## Canis lupus Tyrosine-protein kinase Yes (YES1) [Q28923]

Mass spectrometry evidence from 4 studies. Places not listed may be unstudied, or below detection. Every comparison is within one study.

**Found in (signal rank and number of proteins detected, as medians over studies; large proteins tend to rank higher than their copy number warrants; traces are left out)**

- endothelial colony-forming cells: #160 of 7200 (1 study)
- mammary tumor: #1100 of 2000 (1 study)

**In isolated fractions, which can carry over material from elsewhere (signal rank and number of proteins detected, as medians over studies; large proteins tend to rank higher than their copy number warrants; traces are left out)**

- dog uterine stromal cells, extracellular vesicles: #280 of 2200 (1 study)

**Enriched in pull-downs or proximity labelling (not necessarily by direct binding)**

- Pals1-APEX2-EGFP with H2O2 (0 min) vs no-peroxide control — streptavidin pull-downs of APEX2 proximity-labelled proteins from MDCK-II cells — 7.4-fold (n=3)